**N2,N6-Diacetyllysine**

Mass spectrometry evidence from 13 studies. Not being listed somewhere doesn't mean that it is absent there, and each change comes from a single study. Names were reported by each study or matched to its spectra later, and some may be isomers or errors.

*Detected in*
cecal contents (Mus musculus): 3 studies
blood serum (Mus musculus): 3 studies
blood plasma (Mus musculus): 3 studies
urine (Homo sapiens): 2 studies
colon contents (Mus musculus): 2 studies
cecal contents (Mus musculus with Clostridioides difficile): 1 study
feces (Mus musculus): 1 study
blood plasma (Mus musculus with Plasmodium chabaudi): 1 study
cecum (Mus musculus with Escherichia coli): 1 study
cecum (Mus musculus): 1 study
stomach contents (Mus musculus): 1 study
proximal small intestine contents (Mus musculus): 1 study
mid small intestine contents (Mus musculus): 1 study
distal small intestine contents (Mus musculus): 1 study
blood plasma (Rattus norvegicus): 1 study

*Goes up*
caecal contents of adult male conventional C57BL/6J mice; restraint stress (collected 45 min later) vs naive: 2.4-fold (n=7)